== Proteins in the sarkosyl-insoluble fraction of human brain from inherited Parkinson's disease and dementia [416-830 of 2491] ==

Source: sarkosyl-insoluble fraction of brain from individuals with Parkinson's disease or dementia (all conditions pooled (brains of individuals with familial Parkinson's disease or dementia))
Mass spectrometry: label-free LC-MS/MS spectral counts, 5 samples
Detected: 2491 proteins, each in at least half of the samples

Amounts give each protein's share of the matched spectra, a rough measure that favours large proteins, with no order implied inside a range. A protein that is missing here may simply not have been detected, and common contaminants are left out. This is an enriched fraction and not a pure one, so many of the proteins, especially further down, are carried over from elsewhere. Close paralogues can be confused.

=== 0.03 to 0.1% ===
Gene name,Name,Annotated in
AAK1,AP2-associated protein kinase 1,cell membrane and membrane
ABAT,"4-aminobutyrate aminotransferase, mitochondrial",mitochondrion
ABCB7,"Iron-sulfur clusters transporter ABCB7, mitochondrial",mitochondrion
ABLIM3,Actin-binding LIM protein 3,cytoplasm
ACAA2,"3-ketoacyl-CoA thiolase, mitochondrial",mitochondrion
ACADM,"Medium-chain specific acyl-CoA dehydrogenase, mitochondrial",mitochondrion
ACAT2,"Acetyl-CoA acetyltransferase, cytosolic",cytoplasm and cytosol
ACSF3,"Malonate--CoA ligase ACSF3, mitochondrial",mitochondrion
ACSS1,"Acetyl-coenzyme A synthetase 2-like, mitochondrial",mitochondrion
ACTR1A,Alpha-centractin,cytoplasm and cytoskeleton
ACTR2,Actin-related protein 2,cytoplasm and cytoskeleton
ACYP2,Acylphosphatase-2,
ADAP1,Arf-GAP with dual PH domain-containing protein 1,nucleus and cytoplasm
ADAR,Double-stranded RNA-specific adenosine deaminase,cytoplasm and nucleus
ADD1,Alpha-adducin,cytoplasm and cytoskeleton
ADD2,Beta-adducin,cytoplasm and cytoskeleton
ADD3,Gamma-adducin,cytoplasm and cytoskeleton
ADGRB3,Adhesion G protein-coupled receptor B3,cell membrane
ADH5,Alcohol dehydrogenase class-3,cytoplasm
AGAP2,"Arf-GAP with GTPase, ANK repeat and PH domain-containing protein 2",cytoplasm and nucleus
AHCYL1,S-adenosylhomocysteine hydrolase-like protein 1,endoplasmic reticulum and cytoplasm
AHSA1,Activator of 90 kDa heat shock protein ATPase homolog 1,cytoplasm and cytosol
AK4,"Adenylate kinase 4, mitochondrial",mitochondrion
AKAP9,A-kinase anchor protein 9,Golgi and cytoplasm
AKR1A1,Aldo-keto reductase family 1 member A1,cytoplasm and cytosol
ALDH5A1,"Succinate-semialdehyde dehydrogenase, mitochondrial",mitochondrion
ALDH9A1,4-trimethylaminobutyraldehyde dehydrogenase,cytoplasm and cytosol
AMPH,Amphiphysin,cytoplasmic vesicle and secretory vesicle
AP2A1,AP-2 complex subunit alpha-1,cell membrane and membrane
APOD,Apolipoprotein D,secreted
ARCN1,Coatomer subunit delta,cytoplasm and Golgi
ARHGAP1,Rho GTPase-activating protein 1,cytoplasm
ARHGAP44,Rho GTPase-activating protein 44,cell projection and dendritic spine
ARHGEF7,Rho guanine nucleotide exchange factor 7,cell junction and focal adhesion
ARL8B,ADP-ribosylation factor-like protein 8B,late endosome membrane and lysosome
ATL1,Atlastin-1,endoplasmic reticulum and Golgi
ATP2B2,Plasma membrane calcium-transporting ATPase 2,cell membrane and synapse
ATP5F1C,"ATP synthase F(1) complex subunit gamma, mitochondrial",mitochondrion
ATP5PB,"ATP synthase peripheral stalk subunit b, mitochondrial",mitochondrion
ATP6V0A1,V-type proton ATPase 116 kDa subunit a 1,cytoplasmic vesicle and clathrin-coated vesicle membrane
ATP6V1B2,"V-type proton ATPase subunit B, brain isoform",apical cell membrane and melanosome
ATP8A1,Phospholipid-transporting ATPase IA,cytoplasmic vesicle and secretory vesicle
BAIAP2,BAR/IMD domain-containing adapter protein 2,cytoplasm and membrane
BGN,Biglycan,secreted and extracellular space
BRSK2,Serine/threonine-protein kinase BRSK2,cytoplasm and cytoskeleton
C3,Complement C3,secreted and cell surface
CA1,Carbonic anhydrase 1,cytoplasm
CACNA2D1,Voltage-dependent calcium channel subunit alpha-2/delta-1,membrane and cell membrane
CACYBP,Calcyclin-binding protein,nucleus and cytoplasm
CADM3,Cell adhesion molecule 3,cell membrane and cell junction
CALR,Calreticulin,endoplasmic reticulum and cytoplasm
CAMK4,Calcium/calmodulin-dependent protein kinase type IV,cytoplasm and nucleus
CAPZB,F-actin-capping protein subunit beta,cytoplasm and cytoskeleton
CAT,Catalase,peroxisome
CAVIN1,Caveolae-associated protein 1,membrane and caveola
CCDC88A,Girdin,cell membrane and cytoplasm
CCT2,T-complex protein 1 subunit beta,cytoplasm
CCT3,T-complex protein 1 subunit gamma,cytoplasm
CCT4,T-complex protein 1 subunit delta,cytoplasm and melanosome
CCT6A,T-complex protein 1 subunit zeta,cytoplasm
CCT7,T-complex protein 1 subunit eta,cytoplasm
CD9,CD9 antigen,cell membrane and membrane
CDC42,Cell division control protein 42 homolog,cell membrane and cytoplasm
CDK5,Cyclin-dependent kinase 5,cytoplasm and nucleus
CELF2,CUGBP Elav-like family member 2,nucleus and cytoplasm
CEP170,Centrosomal protein of 170 kDa,cytoplasm and cytoskeleton
CEP170B,Centrosomal protein of 170 kDa protein B,cytoplasm and cytoskeleton
CISD1,CDGSH iron-sulfur domain-containing protein 1,mitochondrion
CKMT1A,"Creatine kinase U-type, mitochondrial",mitochondrion
CLASP2,CLIP-associating protein 2,cytoplasm and cytoskeleton
CLIC4,Chloride intracellular channel protein 4,cytoplasm and cytoskeleton
CLIP2,CAP-Gly domain-containing linker protein 2,cytoplasm and cytoskeleton
CLPX,"ATP-dependent clpX-like chaperone, mitochondrial",mitochondrion
CNKSR2,Connector enhancer of kinase suppressor of ras 2,cytoplasm and membrane
COL6A1,Collagen alpha-1(VI) chain,secreted and extracellular space
COX6C,Cytochrome c oxidase subunit 6C,mitochondrion
CPLX2,Complexin-2,cytoplasm and cytosol
CRABP1,Cellular retinoic acid-binding protein 1,cytoplasm
CRAT,Carnitine O-acetyltransferase,endoplasmic reticulum and peroxisome
CS,"Citrate synthase, mitochondrial",mitochondrion
CSE1L,Exportin-2,cytoplasm and nucleus
CSTB,Cystatin-B,cytoplasm and nucleus
CTNND2,Catenin delta-2,nucleus and cell junction
CYLD,Ubiquitin carboxyl-terminal hydrolase CYLD,cytoplasm and perinuclear region
DBN1,Drebrin,cytoplasm and cell projection
DBNL,Drebrin-like protein,cytoplasm and cytoskeleton
DCTN2,Dynactin subunit 2,cytoplasm and cytoskeleton
DDX17,Probable ATP-dependent RNA helicase DDX17,nucleus and nucleolus
DDX19A,ATP-dependent RNA helicase DDX19A,cytoplasm and nucleus
DDX3X,ATP-dependent RNA helicase DDX3X,cell membrane and nucleus
DECR1,"2,4-dienoyl-CoA reductase [(3E)-enoyl-CoA-producing], mitochondrial",mitochondrion
DGLUCY,"D-glutamate cyclase, mitochondrial",mitochondrion
DIRAS2,GTP-binding protein Di-Ras2,cell membrane
DLGAP2,Disks large-associated protein 2,cell membrane and postsynaptic density
DLGAP3,Disks large-associated protein 3,cell membrane and postsynaptic density
DLGAP4,Disks large-associated protein 4,membrane
DLST,"Dihydrolipoyllysine-residue succinyltransferase component of 2-oxoglutarate dehydrogenase complex, mitochondrial",mitochondrion and nucleus
DMTN,Dematin,cytoplasm and cytosol
DMXL2,DmX-like protein 2,cytoplasmic vesicle and secretory vesicle
DNAJB2,DnaJ homolog subfamily B member 2,cytoplasm and nucleus
DNAJB6,DnaJ homolog subfamily B member 6,cytoplasm and perinuclear region
DNM1L,Dynamin-1-like protein,cytoplasm and cytosol
DPP6,A-type potassium channel modulatory protein DPP6,cell membrane
DST,Dystonin,cytoplasm and cytoskeleton
DYNC1LI2,Cytoplasmic dynein 1 light intermediate chain 2,cytoplasm and cytoskeleton
DYNLL2,"Dynein light chain 2, cytoplasmic",cytoplasm and cytoskeleton
EHD1,EH domain-containing protein 1,recycling endosome membrane and early endosome membrane
EIF2AK2,"Interferon-induced, double-stranded RNA-activated protein kinase",cytoplasm and nucleus
EIF4A1,Eukaryotic initiation factor 4A-I,cytoplasm and perinuclear region
ELOC,Elongin-C,nucleus
ETFB,Electron transfer flavoprotein subunit beta,mitochondrion
EVI5L,EVI5-like protein,
EZR,Ezrin,apical cell membrane and cell projection
FABP5,Fatty acid-binding protein 5,cytoplasm and nucleus
FABP7,"Fatty acid-binding protein, brain",cytoplasm
FAM171B,Protein FAM171B,cytoplasmic granule and membrane
FBXO41,F-box only protein 41,
FECH,"Ferrochelatase, mitochondrial",mitochondrion
FH,"Fumarate hydratase, mitochondrial",mitochondrion and cytoplasm
FKBP1A,Peptidyl-prolyl cis-trans isomerase FKBP1A,cytoplasm and cytosol
FN1,Fibronectin,secreted and extracellular space
FSD1L,FSD1-like protein,
GARS1,Glycine--tRNA ligase,cytoplasm and cell projection
GDA,Guanine deaminase,
GFM1,"Elongation factor G, mitochondrial",mitochondrion
GIT1,ARF GTPase-activating protein GIT1,cytoplasm and synapse
GJA1,Gap junction alpha-1 protein,cell membrane and cell junction
GLRX3,Glutaredoxin-3,cytoplasm and cytosol
GLRX5,"Glutaredoxin-related protein 5, mitochondrial",mitochondrion
GMFB,Glia maturation factor beta,
GNAQ,Guanine nucleotide-binding protein G(q) subunit alpha,cell membrane and Golgi
GNG2,Guanine nucleotide-binding protein G(I)/G(S)/G(O) subunit gamma-2,cell membrane
GOPC,Golgi-associated PDZ and coiled-coil motif-containing protein,cytoplasm and Golgi
GPD1L,Glycerol-3-phosphate dehydrogenase 1-like protein,cytoplasm
GPM6A,Neuronal membrane glycoprotein M6-a,cell membrane and cell projection
GRIN1,"Glutamate receptor ionotropic, NMDA 1",cell membrane and postsynaptic cell membrane
GRM5,Metabotropic glutamate receptor 5,cell membrane
GSPT1,Eukaryotic peptide chain release factor GTP-binding subunit ERF3A,
GSR,"Glutathione reductase, mitochondrial",mitochondrion and cytoplasm
GSTK1,Glutathione S-transferase kappa 1,peroxisome
GSTM3,Glutathione S-transferase Mu 3,cytoplasm
GSTP1,Glutathione S-transferase P,cytoplasm and mitochondrion
H1-0,Histone H1.0,nucleus and chromosome
H2BC5,Histone H2B type 1-D,nucleus and chromosome
HAGH,"Hydroxyacylglutathione hydrolase, mitochondrial",mitochondrion and cytoplasm
HAPLN1,Hyaluronan and proteoglycan link protein 1,secreted and extracellular space
HARS2,"Histidine--tRNA ligase, mitochondrial",mitochondrion
HIBCH,"3-hydroxyisobutyryl-CoA hydrolase, mitochondrial",mitochondrion
HNRNPA0,Heterogeneous nuclear ribonucleoprotein A0,nucleus
HNRNPC,Heterogeneous nuclear ribonucleoproteins C1/C2,nucleus
HNRNPD,Heterogeneous nuclear ribonucleoprotein D0,nucleus and cytoplasm
HNRNPF,Heterogeneous nuclear ribonucleoprotein F,nucleus and nucleoplasm
HNRNPLL,Heterogeneous nuclear ribonucleoprotein L-like,
HNRNPUL1,Heterogeneous nuclear ribonucleoprotein U-like protein 1,nucleus
HSD17B10,3-hydroxyacyl-CoA dehydrogenase type-2,mitochondrion
HSP90B1,Endoplasmin,endoplasmic reticulum and sarcoplasmic reticulum lumen
HSPA4L,Heat shock 70 kDa protein 4L,cytoplasm and nucleus
IDH3B,"Isocitrate dehydrogenase [NAD] subunit beta, mitochondrial",mitochondrion
IGHG2,Immunoglobulin heavy constant gamma 2,secreted and cell membrane
IGHM,Immunoglobulin heavy constant mu,secreted and cell membrane
IGKC,Immunoglobulin kappa constant,secreted and cell membrane
IMMT,MICOS complex subunit MIC60,mitochondrion
IMPDH2,Inosine-5'-monophosphate dehydrogenase 2,cytoplasm and nucleus
KARS1,Lysine--tRNA ligase,cytoplasm and cytosol
KIAA0513,Uncharacterized protein KIAA0513,cytoplasm
KIF1A,Kinesin-like protein KIF1A,cytoplasm and cytoskeleton
KIF5C,Kinesin heavy chain isoform 5C,cytoplasm and cytoskeleton
KLC2,Kinesin light chain 2,cytoplasm and cytoskeleton
KPNB1,Importin subunit beta-1,cytoplasm and nucleus
KYAT3,Kynurenine--oxoglutarate transaminase 3,
LGALS1,Galectin-1,secreted and extracellular space
LUC7L2,Putative RNA-binding protein Luc7-like 2,nucleus and nucleoplasm
LY6H,Lymphocyte antigen 6H,cell membrane
LYPLAL1,Lysophospholipase-like protein 1,cytoplasm and cytosol
LZTS1,Leucine zipper putative tumor suppressor 1,cytoplasm and cell membrane
MACF1,"Microtubule-actin cross-linking factor 1, isoforms 1/2/3/4/5",cytoplasm and cytoskeleton
MACROD1,ADP-ribose glycohydrolase MACROD1,nucleus
MAGI2,"Membrane-associated guanylate kinase, WW and PDZ domain-containing protein 2",cytoplasm and late endosome
MAP2K1,Dual specificity mitogen-activated protein kinase kinase 1,cytoplasm and cytoskeleton
MAP2K2,Dual specificity mitogen-activated protein kinase kinase 2,cytoplasm and membrane
MAP6,Microtubule-associated protein 6,cytoplasm and cytoskeleton
MAPK1,Mitogen-activated protein kinase 1,cytoplasm and cytoskeleton
MAPK10,Mitogen-activated protein kinase 10,cytoplasm and membrane
MAPRE3,Microtubule-associated protein RP/EB family member 3,cytoplasm and cytoskeleton
MARK2,Serine/threonine-protein kinase MARK2,cell membrane and cytoplasm
MOBP,Myelin-associated oligodendrocyte basic protein,cytoplasm and perinuclear region
MPDZ,Multiple PDZ domain protein,cell membrane and apical cell membrane
MPP1,55 kDa erythrocyte membrane protein,cell membrane and cell projection
MT-ATP8,ATP synthase F(0) complex subunit 8,mitochondrion
MTCL3,Microtubule cross-linking factor 3,membrane
MTHFD1,"C-1-tetrahydrofolate synthase, cytoplasmic",cytoplasm
MTIF2,"Translation initiation factor IF-2, mitochondrial",mitochondrion
MYO18A,Unconventional myosin-XVIIIa,Golgi and cytoplasm
NAPA,Alpha-soluble NSF attachment protein,cell membrane
NAPG,Gamma-soluble NSF attachment protein,membrane and Golgi
NCAM2,Neural cell adhesion molecule 2,cell membrane
NCK2,Cytoplasmic protein NCK2,cytoplasm and endoplasmic reticulum
NCKIPSD,NCK-interacting protein with SH3 domain,nucleus
NDUFA4,Cytochrome c oxidase subunit NDUFA4,mitochondrion
NDUFS4,"NADH dehydrogenase [ubiquinone] iron-sulfur protein 4, mitochondrial",mitochondrion
NEFH,Neurofilament heavy polypeptide,cytoplasm and cytoskeleton
NFS1,Cysteine desulfurase,mitochondrion and cytoplasm
NOVA2,RNA-binding protein Nova-2,nucleus
NPTN,Neuroplastin,cell membrane and postsynaptic density
NRCAM,Neuronal cell adhesion molecule,cell membrane and cell projection
NRGN,Neurogranin,
NUDC,Nuclear migration protein nudC,cytoplasm and cytoskeleton
NUDT9,"ADP-ribose pyrophosphatase, mitochondrial",mitochondrion
NUMA1,Nuclear mitotic apparatus protein 1,nucleus and nucleoplasm
OAT,"Ornithine aminotransferase, mitochondrial",mitochondrion
OLA1,Obg-like ATPase 1,cytoplasm and nucleus
OPA1,"Dynamin-like GTPase OPA1, mitochondrial",mitochondrion
OPCML,Opioid-binding protein/cell adhesion molecule,cell membrane
OSTF1,Osteoclast-stimulating factor 1,cytoplasm
P0DOX8,Immunoglobulin lambda-1 light chain,secreted and cell membrane
P4HB,Protein disulfide-isomerase,endoplasmic reticulum and melanosome
PABPC1,Polyadenylate-binding protein 1,cytoplasm and stress granule
PACS1,Phosphofurin acidic cluster sorting protein 1,Golgi
PAK1,Serine/threonine-protein kinase PAK 1,cytoplasm and cell junction
PALS2,Protein PALS2,membrane
PANK4,4'-phosphopantetheine phosphatase,cytoplasm
PCBP1,Poly(rC)-binding protein 1,nucleus and cytoplasm
PCCA,"Propionyl-CoA carboxylase alpha chain, mitochondrial",mitochondrion
PCCB,"Propionyl-CoA carboxylase beta chain, mitochondrial",mitochondrion
PCMT1,Protein-L-isoaspartate(D-aspartate) O-methyltransferase,cytoplasm and cytosol
PDCD6IP,Programmed cell death 6-interacting protein,cytoplasm and cytosol
PDHX,"Pyruvate dehydrogenase protein X component, mitochondrial",mitochondrion
PDK3,"[Pyruvate dehydrogenase (acetyl-transferring)] kinase isozyme 3, mitochondrial",mitochondrion
PDPR,"Pyruvate dehydrogenase phosphatase regulatory subunit, mitochondrial",mitochondrion
PDXK,Pyridoxal kinase,cytoplasm and cytosol
PGD,"6-phosphogluconate dehydrogenase, decarboxylating",cytoplasm
PGM1,Phosphoglucomutase-1,cytoplasm
PHYHIPL,Phytanoyl-CoA hydroxylase-interacting protein-like,
PIP4K2A,Phosphatidylinositol 5-phosphate 4-kinase type-2 alpha,cell membrane and nucleus
PLAAT3,Phospholipase A and acyltransferase 3,cell membrane and cytoplasm
PLCL1,Inactive phospholipase C-like protein 1,cytoplasm
PLEKHA1,Pleckstrin homology domain-containing family A member 1,cytoplasm and cell membrane
PLEKHB1,Pleckstrin homology domain-containing family B member 1,membrane and cytoplasm
PLPBP,Pyridoxal phosphate homeostasis protein,
PPFIA2,Liprin-alpha-2,cytoplasm and cell surface
PPFIA3,Liprin-alpha-3,cytoplasm and cytoplasmic vesicle
PPIB,Peptidyl-prolyl cis-trans isomerase B,virion and endoplasmic reticulum
PPME1,Protein phosphatase methylesterase 1,
PPP2R1A,Serine/threonine-protein phosphatase 2A 65 kDa regulatory subunit A alpha isoform,cytoplasm and nucleus
PPP2R2A,Serine/threonine-protein phosphatase 2A 55 kDa regulatory subunit B alpha isoform,
PPP2R5D,Serine/threonine-protein phosphatase 2A 56 kDa regulatory subunit delta isoform,cytoplasm and nucleus
PRDX6,Peroxiredoxin-6,cytoplasm and lysosome
PREPL,Prolyl endopeptidase-like,cytoplasm and cytosol
PRKACB,cAMP-dependent protein kinase catalytic subunit beta,cytoplasm and cell membrane
PRKAR2A,cAMP-dependent protein kinase type II-alpha regulatory subunit,cytoplasm and cell membrane
PRKAR2B,cAMP-dependent protein kinase type II-beta regulatory subunit,cytoplasm and cell membrane
PSMA1,Proteasome subunit alpha type-1,cytoplasm and nucleus
PSMA2,Proteasome subunit alpha type-2,cytoplasm and nucleus
PSMA3,Proteasome subunit alpha type-3,cytoplasm and nucleus
PSMA4,Proteasome subunit alpha type-4,cytoplasm and nucleus
PSMA6,Proteasome subunit alpha type-6,cytoplasm and nucleus
PSMA7,Proteasome subunit alpha type-7,cytoplasm and nucleus
PSMC2,26S proteasome regulatory subunit 7,cytoplasm
PSMD10,26S proteasome non-ATPase regulatory subunit 10,cytoplasm and nucleus
PTPRS,Receptor-type tyrosine-protein phosphatase S,cell membrane and cell projection
RAB10,Ras-related protein Rab-10,cytoplasmic vesicle membrane and Golgi
RAB11B,Ras-related protein Rab-11B,recycling endosome membrane and cytoplasmic vesicle
RAB35,Ras-related protein Rab-35,cell membrane and membrane
RAB3C,Ras-related protein Rab-3C,cell membrane
RAB3GAP1,Rab3 GTPase-activating protein catalytic subunit,cytoplasm and endoplasmic reticulum
RAB3GAP2,Rab3 GTPase-activating protein non-catalytic subunit,cytoplasm and endoplasmic reticulum
RAB6A,Ras-related protein Rab-6A,Golgi and cytoplasmic vesicle
RAB6B,Ras-related protein Rab-6B,Golgi and endoplasmic reticulum
RAD23B,UV excision repair protein RAD23 homolog B,nucleus and cytoplasm
RALA,Ras-related protein Ral-A,cell membrane and cleavage furrow
RALY,RNA-binding protein Raly,nucleus
RAP1B,Ras-related protein Rap-1b,cell membrane and cytoplasm
RAP1GDS1,Rap1 GTPase-GDP dissociation stimulator 1,cytoplasm and cytosol
RAP2A,Ras-related protein Rap-2a,midbody and cell projection
RAPGEF2,Rap guanine nucleotide exchange factor 2,cytoplasm and perinuclear region
RASGRF2,Ras-specific guanine nucleotide-releasing factor 2,cytoplasm and cell membrane
RBM14,RNA-binding protein 14,nucleus and nucleolus
RBM4B,RNA-binding protein 4B,nucleus and nucleolus
RHEB,GTP-binding protein Rheb,endomembrane system and lysosome
RHOA,Transforming protein RhoA,cell membrane and cytoplasm
RHOB,Rho-related GTP-binding protein RhoB,late endosome membrane and cell membrane
RHOG,Rho-related GTP-binding protein RhoG,cell membrane
RIMS1,Regulating synaptic membrane exocytosis protein 1,cell membrane and synapse
RNH1,Ribonuclease inhibitor,cytoplasm and nucleus
RPA1,Replication protein A 70 kDa DNA-binding subunit,nucleus and pml body
RPL3,Large ribosomal subunit protein uL3,nucleus and nucleolus
RPL5,Large ribosomal subunit protein uL18,cytoplasm and nucleus
RPS12,Small ribosomal subunit protein eS12,cytoplasm and nucleus
RPS6KA5,Ribosomal protein S6 kinase alpha-5,nucleus and cytoplasm
RPS8,Small ribosomal subunit protein eS8,cytoplasm and membrane
RTN4,Reticulon-4,endoplasmic reticulum and cell membrane
S100A1,Protein S100-A1,cytoplasm and sarcoplasmic reticulum
SAMHD1,Deoxynucleoside triphosphate triphosphohydrolase SAMHD1,nucleus and chromosome
SARDH,"Sarcosine dehydrogenase, mitochondrial",mitochondrion
SARS1,"Serine--tRNA ligase, cytoplasmic",cytoplasm and nucleus
SBDS,Ribosome maturation protein SBDS,cytoplasm and nucleus
SEC13,Protein SEC13 homolog,cytoplasmic vesicle and copii-coated vesicle membrane
SEC23A,Protein transport protein Sec23A,cytoplasmic vesicle and copii-coated vesicle membrane
SELENBP1,Methanethiol oxidase,nucleus and cytoplasm
SEPTIN4,Septin-4,cytoplasm and cell projection
SERPINA1,Alpha-1-antitrypsin,secreted and endoplasmic reticulum
SFPQ,"Splicing factor, proline- and glutamine-rich",nucleus and cytoplasm
SIRPA,Tyrosine-protein phosphatase non-receptor type substrate 1,membrane
SIRT2,NAD-dependent protein deacetylase sirtuin-2,nucleus and cytoplasm
SLC25A5,ADP/ATP translocase 2,mitochondrion and membrane
SLC25A6,ADP/ATP translocase 3,mitochondrion and membrane
SLC30A9,"Proton-coupled zinc antiporter SLC30A9, mitochondrial",mitochondrion and nucleus
SLK,STE20-like serine/threonine-protein kinase,cytoplasm
SNAP91,Clathrin coat assembly protein AP180,cell membrane and membrane
SNCB,Beta-synuclein,cytoplasm
SND1,Staphylococcal nuclease domain-containing protein 1,cytoplasm and nucleus
SNTA1,Alpha-1-syntrophin,cell membrane and sarcolemma
SNX2,Sorting nexin-2,early endosome membrane and cell projection
SNX3,Sorting nexin-3,early endosome and cytoplasmic vesicle
SORBS1,Sorbin and SH3 domain-containing protein 1,cell junction and adherens junction
SORBS2,Sorbin and SH3 domain-containing protein 2,cytoplasm and perinuclear region
SPTBN2,"Spectrin beta chain, non-erythrocytic 2",cytoplasm and cytoskeleton
STXBP6,Syntaxin-binding protein 6,cytoplasm and membrane
SUGP2,SURP and G-patch domain-containing protein 2,nucleus
SUPV3L1,"ATP-dependent RNA helicase SUPV3L1, mitochondrial",nucleus and mitochondrion
SYNCRIP,Heterogeneous nuclear ribonucleoprotein Q,cytoplasm and microsome
SYNJ1,Synaptojanin-1,cytoplasm and perinuclear region
TACO1,Translational activator of cytochrome c oxidase 1,mitochondrion
TAGLN3,Transgelin-3,
TALDO1,Transaldolase,nucleus and cytoplasm
TARDBP,TAR DNA-binding protein 43,nucleus and cytoplasm
TBC1D9B,TBC1 domain family member 9B,membrane
TBCB,Tubulin-folding cofactor B,cytoplasm and cytoskeleton
TBK1,Serine/threonine-protein kinase TBK1,cytoplasm
TCP1,T-complex protein 1 subunit alpha,cytoplasm and cytosol
TJP1,Tight junction protein 1,cell membrane and cell junction
TMOD2,Tropomodulin-2,cytoplasm and cytoskeleton
TMSB10,Thymosin beta-10,cytoplasm and cytoskeleton
TNR,Tenascin-R,secreted and extracellular space
TNS1,Tensin-1,cell surface and cell junction
TOMM70,Mitochondrial import receptor subunit TOM70,mitochondrion
TPM1,Tropomyosin alpha-1 chain,cytoplasm and cytoskeleton
TRAP1,"Heat shock protein 75 kDa, mitochondrial",mitochondrion
TRIM2,Tripartite motif-containing protein 2,cytoplasm
TRIM25,E3 ubiquitin/ISG15 ligase TRIM25,cytoplasm and stress granule
TRIM28,Transcription intermediary factor 1-beta,nucleus
TRIM36,E3 ubiquitin-protein ligase TRIM36,cytoplasm and cytoplasmic vesicle
TXN,Thioredoxin,nucleus and cytoplasm
UBXN6,UBX domain-containing protein 6,cytoplasm and cytosol
UGP2,UTP--glucose-1-phosphate uridylyltransferase,cytoplasm
UNC13C,Protein unc-13 homolog C,cytoplasm and membrane
UPF1,Regulator of nonsense transcripts 1,cytoplasm and p-body
UQCRC2,"Cytochrome b-c1 complex subunit 2, mitochondrial",mitochondrion
USO1,General vesicular transport factor p115,cytoplasm and cytosol
USP11,Ubiquitin carboxyl-terminal hydrolase 11,nucleus and cytoplasm
USP14,Ubiquitin carboxyl-terminal hydrolase 14,cytoplasm and cell membrane
VAT1,Synaptic vesicle membrane protein VAT-1 homolog,cytoplasm and mitochondrion
VCL,Vinculin,cell membrane and cell junction
VCPIP1,Deubiquitinating protein VCPIP1,nucleus and cytoplasm
VPS29,Vacuolar protein sorting-associated protein 29,cytoplasm and membrane
VSNL1,Visinin-like protein 1,
VWF,von Willebrand factor,secreted and extracellular space
VXN,Vexin,cell membrane and nucleus
WDR37,WD repeat-containing protein 37,cytoplasm and nucleus
WDR47,WD repeat-containing protein 47,cytoplasm and cytoskeleton
WDR7,WD repeat-containing protein 7,
WNK1,Serine/threonine-protein kinase WNK1,cytoplasm and nucleus
YARS1,"Tyrosine--tRNA ligase, cytoplasmic",cytoplasm and nucleus
YLPM1,YLP motif-containing protein 1,nucleus
ZFYVE1,Zinc finger FYVE domain-containing protein 1,Golgi and endoplasmic reticulum
ZNF638,Zinc finger protein 638,nucleus

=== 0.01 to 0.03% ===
Gene,Name,Annotated in
ACADSB,"Short/branched chain specific acyl-CoA dehydrogenase, mitochondrial",mitochondrion
AGFG1,Arf-GAP domain and FG repeat-containing protein 1,nucleus and cytoplasmic vesicle
ALDH1L1,Cytosolic 10-formyltetrahydrofolate dehydrogenase,cytoplasm and cytosol
ALDH4A1,"Delta-1-pyrroline-5-carboxylate dehydrogenase, mitochondrial",mitochondrion
ATP5PO,"ATP synthase peripheral stalk subunit OSCP, mitochondrial",mitochondrion
ATPAF1,ATP synthase mitochondrial F1 complex assembly factor 1,mitochondrion
B2M,Beta-2-microglobulin,secreted and cell surface
BCR,Breakpoint cluster region protein,postsynaptic density and cell projection
CAMKK1,Calcium/calmodulin-dependent protein kinase kinase 1,cytoplasm and nucleus
CANX,Calnexin,endoplasmic reticulum and mitochondrion
CNRIP1,CB1 cannabinoid receptor-interacting protein 1,
CNTNAP1,Contactin-associated protein 1,membrane and cell junction
CSK,Tyrosine-protein kinase CSK,cytoplasm and cell membrane
CTNND1,Catenin delta-1,cell junction and adherens junction
DCTN5,Dynactin subunit 5,cytoplasm and cytoskeleton
GART,Trifunctional purine biosynthetic protein adenosine-3,
GFM2,"Ribosome-releasing factor 2, mitochondrial",mitochondrion
GLOD4,Glyoxalase domain-containing protein 4,mitochondrion
GSTO1,Glutathione S-transferase omega-1,cytoplasm and cytosol
H1-2,Histone H1.2,nucleus and chromosome
HEBP1,Heme-binding protein 1,cytoplasm
HGS,Hepatocyte growth factor-regulated tyrosine kinase substrate,cytoplasm and early endosome membrane
HPCAL1,Hippocalcin-like protein 1,membrane
IMPA1,Inositol monophosphatase 1,cytoplasm
IVD,"Isovaleryl-CoA dehydrogenase, mitochondrial",mitochondrion
KHSRP,Far upstream element-binding protein 2,nucleus and cytoplasm
KIF3A,Kinesin-like protein KIF3A,cytoplasm and cytoskeleton
LDHD,"Probable D-lactate dehydrogenase, mitochondrial",mitochondrion
MAST3,Microtubule-associated serine/threonine-protein kinase 3,cytoplasm
MPRIP,Myosin phosphatase Rho-interacting protein,cytoplasm and cytoskeleton
NDRG1,Protein NDRG1,cytoplasm and cytosol
NDUFB10,NADH dehydrogenase [ubiquinone] 1 beta subcomplex subunit 10,mitochondrion
PADI2,Protein-arginine deiminase type-2,cytoplasm
PFN2,Profilin-2,cytoplasm and cytoskeleton
PLEKHA2,Pleckstrin homology domain-containing family A member 2,cytoplasm and cell membrane
PPP3CA,Protein phosphatase 3 catalytic subunit alpha,cytoplasm and cell membrane
RAB39B,Ras-related protein Rab-39B,cell membrane and cytoplasmic vesicle membrane
RAB8A,Ras-related protein Rab-8A,cell membrane and Golgi
RACK1,Small ribosomal subunit protein RACK1,cell membrane and cytoplasm
RBMX,"RNA-binding motif protein, X chromosome",nucleus
RPS27,Small ribosomal subunit protein eS27,cytoplasm and nucleus
SACM1L,Phosphatidylinositol-3-phosphatase SAC1,endoplasmic reticulum and Golgi
SEPTIN2,Septin-2,cytoplasm and cytoskeleton
SIRT5,"NAD-dependent protein deacylase sirtuin-5, mitochondrial",mitochondrion and cytoplasm
TAOK2,Serine/threonine-protein kinase TAO2,cytoplasmic vesicle membrane and cytoplasm
TAX1BP1,Tax1-binding protein 1,cytoplasm and mitochondrion
TPM4,Tropomyosin alpha-4 chain,cytoplasm and cytoskeleton
TRIM3,Tripartite motif-containing protein 3,cytoplasm and early endosome
YKT6,Synaptobrevin homolog YKT6,cytoplasm and cytosol